## Bacteroides thetaiotaomicron BT_4456, Putative electron transport protein [Q89ZC1]

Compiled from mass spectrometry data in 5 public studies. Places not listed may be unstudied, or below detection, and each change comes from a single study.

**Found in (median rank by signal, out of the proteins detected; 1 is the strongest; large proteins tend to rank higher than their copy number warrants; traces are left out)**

  cultured cells (Bacteroides thetaiotaomicron with Agathobacter rectalis); #430 of 2000 (1 study)
  cultured cells; #440 of 1900 (4 studies, 290 to 680)

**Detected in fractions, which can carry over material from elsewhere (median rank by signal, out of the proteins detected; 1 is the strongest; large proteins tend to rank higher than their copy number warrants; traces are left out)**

  cultured cells, membranes; #500 of 3200 (1 study)

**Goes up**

  whole cells of Bacteroides thetaiotaomicron VPI-5482; BT1221 (G6PDH) deletion vs wild type: 3.9x (n=6)
  whole cells of Bacteroides thetaiotaomicron VPI-5482; rokA (glucokinase) deletion vs wild type: 3.6x (n=5)
  whole cells of Bacteroides thetaiotaomicron VPI-5482; rokA deletion in ppGpp0 background vs ppGpp0 alone: 2.1x (n=6)

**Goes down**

  whole cells of Bacteroides thetaiotaomicron VPI-5482; ppGpp0 in rokA deletion vs rokA deletion alone: 2.1x (n=5)